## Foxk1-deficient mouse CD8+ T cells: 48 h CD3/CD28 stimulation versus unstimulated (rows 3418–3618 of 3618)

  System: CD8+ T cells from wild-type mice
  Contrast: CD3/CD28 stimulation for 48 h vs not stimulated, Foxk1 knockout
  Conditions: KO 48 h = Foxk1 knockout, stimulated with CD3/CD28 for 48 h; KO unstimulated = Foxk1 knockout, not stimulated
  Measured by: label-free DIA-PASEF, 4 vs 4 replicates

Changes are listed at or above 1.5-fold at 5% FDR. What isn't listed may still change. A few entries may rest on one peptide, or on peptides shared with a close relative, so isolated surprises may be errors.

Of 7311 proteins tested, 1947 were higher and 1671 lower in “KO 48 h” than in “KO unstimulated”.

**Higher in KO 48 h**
gene_name	protein_id	fold_change	consistent_replicates
Dnaaf5	B9EJR8	1.6×	4/4
Gipc1	Q9Z0G0	1.6×	4/4
Tusc3	Q8BTV1	1.6×	4/4
Adck5	Q80V03	1.6×	4/4
Prmt3	Q922H1	1.6×	4/4
Rpl19	P84099	1.6×	4/4
Nubp2	Q9R061	1.6×	4/4
Usp19	Q3UJD6	1.6×	4/4
Mettl16	Q9CQG2	1.6×	4/4
Alg8	Q6P8H8	1.6×	4/4
Dph1	Q5NCQ5	1.6×	4/4
Rars1	Q9D0I9	1.6×	4/4
Fkbp4	P30416	1.6×	4/4
Erp44	Q9D1Q6	1.6×	4/4
Upf1	Q9EPU0	1.6×	4/4
Col4a3	Q9QZS0	1.6×	2/2
Taf1c	Q6PDZ2	1.6×	4/4
Lrrc42	Q8R2U7	1.6×	4/4
Smyd4	Q8BTK5	1.6×	4/4
Rpl37a	P61514	1.6×	4/4
Cdk5rap2	Q8K389	1.6×	4/4
Rpl27	P61358	1.6×	4/4
Snapc1	Q8K0S9	1.6×	4/4
Nap1l4	B7ZNL2	1.6×	4/4
Rmnd5a	Q80YQ8	1.6×	4/4
Prrc2c	Q3TLH4	1.6×	4/4
Usp14	Q9JMA1	1.6×	4/4
Cct5	P80316	1.6×	4/4
Rpl24	Q8BP67	1.6×	4/4
Ammecr1l	Q8JZZ6	1.6×	4/4
Bnip2	O54940	1.6×	4/4
Mrps10	Q80ZK0	1.6×	4/4
F8a1	Q00558	1.6×	4/4
Dcaf4	A0A1Y7VNZ0	1.6×	4/4
Triobp	Q99KW3	1.6×	4/4
Pus10	Q9D3U0	1.6×	4/4
Pak4	Q8BTW9	1.6×	4/4
Mrpl10	Q3TBW2	1.6×	4/4
Rbm19	Q8R3C6	1.6×	4/4
Trip10	Q8CJ53	1.6×	4/4
Senp3	Q9EP97	1.6×	4/4
Dtd2	Q8BHA3	1.6×	4/4
Itfg2	Q91WI7	1.6×	4/4
Spty2d1	Q68FG3	1.6×	4/4
Lclat1	Q3UN02	1.5×	4/4
Myh10	Q61879	1.5×	4/4
Cox20	Q9D7J4	1.5×	4/4
Trmt1	Q3TX08	1.5×	4/4
Ap1s3	Q7TN05	1.5×	4/4
Vps53	Q8CCB4	1.5×	4/4
Pex3	Q9QXY9	1.5×	4/4
Cert1	Q9EQG9	1.5×	4/4
Med27	Q9DB40	1.5×	4/4
Atpaf2	Q91YY4	1.5×	4/4
Htt	P42859	1.5×	4/4
Prrc2a	Q7TSC1	1.5×	4/4
Vars1	Q9Z1Q9	1.5×	4/4
Ap4e1	Q80V94	1.5×	4/4
Mrps35	Q8BJZ4	1.5×	4/4
Nacc1	Q7TSZ8	1.5×	4/4
Hsp90ab1	P11499	1.5×	4/4
Gla	P51569	1.5×	4/4
Rexo2	Q9D8S4	1.5×	4/4
Rpl23	P62830	1.5×	4/4
Dlg1	Q811D0	1.5×	4/4
Pnpt1	Q8K1R3	1.5×	4/4
Mterf1b/Mterf1a	B9EJ57	1.5×	4/4
Tefm	Q5SSK3	1.5×	4/4
Chmp7	Q8R1T1	1.5×	4/4
Wdr59	Q8C0M0	1.5×	4/4
C1d	O35473	1.5×	4/4
Cct7	P80313	1.5×	4/4
Cdin1	Q3U4G0	1.5×	4/4
Cep76	Q0VEJ0	1.5×	4/4
Anapc1	P53995	1.5×	4/4
Vbp1	P61759	1.5×	4/4
Otud4	B2RRE7	1.5×	4/4
Traf1	P39428	1.5×	4/4
Zfc3h1	B2RT41	1.5×	4/4
Gcfc2	Q8BKT3	1.5×	4/4
Eif3l	Q8QZY1	1.5×	4/4
Ube2j1	Q9JJZ4	1.5×	4/4
Tatdn2	B7ZNL9	1.5×	4/4
Hspa9	P38647	1.5×	4/4
Gpbp1	Q6NXH3	1.5×	4/4
Dph6	Q9CQ28	1.5×	4/4
Dars2	Q8BIP0	1.5×	4/4
Pgs1	Q8BHF7	1.5×	4/4
Nle1	Q8VEJ4	1.5×	4/4
Csnk2a2	O54833	1.5×	4/4
Rfk	Q8CFV9	1.5×	4/4
Utp25	Q8BTT6	1.5×	4/4
Mrpl21	Q9D1N9	1.5×	4/4
Wdr76	A6PWY4	1.5×	4/4
Itk	Q03526	1.5×	4/4
Nudc	O35685	1.5×	4/4
Acsf3	Q3URE1	1.5×	4/4
Tbrg4	Q91YM4	1.5×	4/4
Icam1	P13597	1.5×	4/4
Gemin2	Q9CQQ4	1.5×	4/4
Zmym5	Q3U2E2	1.5×	4/4
Ctc1	Q5SUQ9	1.5×	4/4
Rpl13	P47963	1.5×	4/4
Mcu	Q3UMR5	1.5×	4/4
Mov10	P23249	1.5×	4/4
Tcp1	P11983	1.5×	4/4
Alkbh6	Q8K2U2	1.5×	4/4
Psen1	P49769	1.5×	4/4
Klhl6	Q6V595	1.5×	4/4
Cep170	Q6A065	1.5×	4/4
Dnajc11	Q5U458	1.5×	4/4
Tmco1	Q921L3	1.5×	4/4
Pop4	Q9CR08	1.5×	4/4
Recql5	Q8VID5	1.5×	4/4
Rps2	P25444	1.5×	4/4
Zfp275	Q3UQ14	1.5×	4/4
Soat1	Q61263	1.5×	4/4
Rpl21	O09167	1.5×	4/4
Zfyve27	Q3TXX3	1.5×	4/4
Rrp15	Q9CYX7	1.5×	4/4
Gsto1	O09131	1.5×	4/4
Snd1	Q78PY7	1.5×	4/4
Zfp444	Q3TDV8	1.5×	4/4
Rlf	E9Q532	1.5×	4/4
Rplp1	P47955	1.5×	4/4
Bap1	Q99PU7	1.5×	4/4
Usp16	Q99LG0	1.5×	4/4
Herpud2	Q9JJC9	1.5×	4/4
Eif3c	Q8R1B4	1.5×	4/4
Nsmce4a	G3XA30	1.5×	4/4
Cnot10	Q8BH15	1.5×	4/4
Pom121	Q8K3Z9	1.5×	4/4
Hmbs	P22907	1.5×	4/4

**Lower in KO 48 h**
symbol	accession	fold_change	consistent_replicates
Arf1	P84078	1.5×	4/4
Pgm1	Q9D0F9	1.5×	4/4
Tsn	Q62348	1.5×	4/4
Jak1	B1ASP2	1.5×	4/4
Zc3h4	Q6ZPZ3	1.5×	4/4
Vps35l	Q8BWQ6	1.5×	4/4
Fdxr	Q61578	1.5×	4/4
Ptpn6	P29351	1.5×	4/4
Rab11b	G3UZL4	1.5×	4/4
Rabgap1	A2AWA9	1.5×	4/4
Ncoa6	Q5XJV5	1.5×	4/4
Stam	P70297	1.5×	4/4
Traf5	P70191	1.5×	4/4
Cbl	P22682	1.5×	4/4
Septin9	Q80UG5	1.5×	4/4
Rfx1	P48377	1.5×	4/4
Agpat2	Q8K3K7	1.5×	4/4
Lamtor3	O88653	1.5×	4/4
Safb	D3YXK2	1.5×	4/4
Sec11a	Q9R0P6	1.5×	4/4
H2bc3	Q64475	1.5×	4/4
Celf2	V9GX43	1.5×	4/4
Ndufb1	P0DN34	1.5×	4/4
Rmc1	Q8VC42	1.5×	4/4
Wdr20	Q3UWE6	1.5×	4/4
Ubtf	A2AWT5	1.5×	4/4
Tnik	P83510	1.5×	4/4
Fam133b	Q9CVI2	1.5×	4/4
Lsm4	Q9QXA5	1.5×	4/4
Taf5	F8VPY2	1.5×	4/4
Slc25a51	Q5HZI9	1.5×	4/4
Atp8a1	P70704	1.5×	4/4
Washc1	Q8VDD8	1.5×	4/4
Arl5a	Q80ZU0	1.5×	3/3
Thap11	Q9JJD0	1.5×	4/4
Sumo1	P63166	1.5×	4/4
Dlst	Q9D2G2	1.5×	4/4
Polb	Q8K409	1.5×	4/4
Glod4	Q9CPV4	1.5×	4/4
Ndufa11	Q9D8B4	1.5×	4/4
Trappc2l	Q9JME7	1.5×	4/4
Vps28	Q9D1C8	1.5×	4/4
Strn4	P58404	1.5×	4/4
Smc1a	Q9CU62	1.5×	4/4
Irf2	P23906	1.5×	4/4
Pdhx	Q8BKZ9	1.5×	4/4
Septin1	P42209	1.5×	4/4
Ndufs6	P52503	1.5×	4/4
Ccdc127	Q3TC33	1.5×	4/4
Taf6	Q62311	1.5×	4/4
Ndufs3	Q9DCT2	1.5×	4/4
Hdgfl2	Q3UMU9	1.5×	4/4
Cpsf6	H3BJW3	1.5×	4/4
Thrap3	Q569Z6	1.5×	4/4
Ddrgk1	Q80WW9	1.5×	4/4
Smarcd2	Q99JR8	1.5×	4/4
Ppox	P51175	1.5×	4/4
Raver1	Q9CW46	1.5×	4/4
Osbpl7	A2A716	1.5×	4/4
Nucb2	P81117	1.5×	3/3
Zranb2	Q9R020	1.5×	4/4
Safb2	Q80YR5	1.5×	4/4
Gba2	Q69ZF3	1.5×	4/4
Echs1	Q8BH95	1.5×	4/4
Esco1	Q69Z69	1.5×	4/4
Mast3	A0A1D5RM97	1.5×	4/4
Trim30a	P15533	1.5×	4/4
Brpf1	B2RRD7	1.5×	4/4